## Beta'-coat protein (CELE_Y41C4A.32), Caenorhabditis elegans

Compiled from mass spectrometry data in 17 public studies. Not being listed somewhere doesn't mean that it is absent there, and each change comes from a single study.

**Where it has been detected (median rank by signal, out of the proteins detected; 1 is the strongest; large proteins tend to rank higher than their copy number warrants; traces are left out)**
whole animal; rank 1500 of 4300 (3 studies, 1200 to 1500)
whole body; rank 1700 of 5200 (2 studies, 1400 to 1900)
adult worm; rank 1300 of 1900 (1 study)
young adult; rank 1900 of 3000 (2 studies, 770 to 3100)
whole organism; rank 2600 of 4700 (4 studies, 320 to 3100)

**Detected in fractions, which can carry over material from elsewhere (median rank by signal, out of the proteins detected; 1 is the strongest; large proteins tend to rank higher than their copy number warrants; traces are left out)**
whole-animal lysate, soluble fraction; rank 1100 of 4000 (1 study)

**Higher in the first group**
UV-B (60 mJ/cm2, 6 h) vs mock treatment, in whole L1 larvae of Caenorhabditis elegans (wild type N2): 7.7× (n=5)
UV-B (60 mJ/cm2, 6 h) vs mock treatment, in whole L1 larvae of Caenorhabditis elegans lin-52(n771) mutants: 7.3× (n=5)
day 6 vs day 0, wild type, in insoluble protein aggregates from Caenorhabditis elegans: quantified only in wt D6 (n=3)
ufd-3 mutant vs wild type, in whole Caenorhabditis elegans worms: 2.8× (n=3)
cisplatin (300 ug/ml, 6 h) vs untreated, in 1-day-old adult Caenorhabditis elegans wild-type worms: 2× (n=4)
cisplatin (300 ug/ml, 6 h) vs untreated, in sek-1 mutants, in 1-day-old adult Caenorhabditis elegans sek-1 mutant worms: 1.4× (n=4)

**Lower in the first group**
mobility class C vs mobility class A, in single whole aged Caenorhabditis elegans worms: 3.7× (n=10)
mobility class C vs mobility class B, in single whole aged Caenorhabditis elegans worms: 4.3× (n=10)